# IGFBP7 Insulin like growth factor binding protein 7, Bos taurus

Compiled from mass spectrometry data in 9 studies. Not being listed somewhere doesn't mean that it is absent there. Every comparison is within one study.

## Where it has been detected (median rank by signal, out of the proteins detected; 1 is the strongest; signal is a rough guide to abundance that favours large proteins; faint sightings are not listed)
* testis; #270 of 4400 (1 study)
* vitreous humor; #170 of 1200 (1 study)
* yogurt (microbial community with Bos taurus); #390 of 580 (1 study)
* granulosa cells; #1500 of 4100 (1 study)
* anterior pituitary; #1500 of 3800 (1 study)
* kidney; #2800 of 5200 (1 study)

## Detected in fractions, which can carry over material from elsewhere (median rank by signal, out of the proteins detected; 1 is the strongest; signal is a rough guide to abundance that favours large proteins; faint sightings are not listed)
* ovarian medulla, decellularized extracellular matrix; #350 of 2200 (1 study)

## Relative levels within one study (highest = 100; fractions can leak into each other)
* ovarian medulla decellularized extracellular matrix 100, ovarian cortex decellularized extracellular matrix 61, endometrium decellularized extracellular matrix 45, oviduct decellularized extracellular matrix 29

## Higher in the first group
* dexamethasone vs untreated — culture medium of knee articular cartilage explants from 1-2-week-old calves — 1.7-fold (n=3)
* dexamethasone vs none, both with cytokines — culture medium of knee articular cartilage explants from 1-2-week-old calves — 6.4-fold (n=3)
* dexamethasone vs none, both after mechanical injury — culture medium of knee articular cartilage explants from 1-2-week-old calves — 2.4-fold (n=3)
* dexamethasone vs none, both with injury plus cytokines — culture medium of knee articular cartilage explants from 1-2-week-old calves — 10-fold (n=3)
* conventional differentiation medium vs undifferentiated myoblasts in myoblast medium — primary bovine myoblast lines derived from skeletal muscle and expanded in culture — 2.4-fold (n=2)

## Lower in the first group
* high plane of nutrition vs moderate plane of nutrition — anterior pituitary gland of 21-week-old Angus heifer calves — 1.9-fold (n=12)
* TNFα/IL-6/sIL-6R cytokines vs untreated — culture medium of knee articular cartilage explants from 1-2-week-old calves — 4-fold (n=3)
* injury plus cytokines vs untreated — culture medium of knee articular cartilage explants from 1-2-week-old calves — 4.6-fold (n=3)

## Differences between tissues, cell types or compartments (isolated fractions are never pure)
* endometrium vs oviduct — Bos taurus decellularized extracellular matrix — 1.6-fold higher (n=10)
* ovarian cortex vs ovarian medulla — Bos taurus decellularized extracellular matrix — 1.6-fold lower (n=10)